Danio rerio spast – Spastin

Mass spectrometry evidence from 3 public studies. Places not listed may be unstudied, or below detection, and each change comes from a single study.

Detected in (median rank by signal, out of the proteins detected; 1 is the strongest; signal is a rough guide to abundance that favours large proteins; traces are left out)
ventricle	rank 1600 of 5000 (1 study)
atrium	rank 1800 of 5300 (1 study)
embryo	rank 2700 of 5700 (2 studies, 2500 to 2800)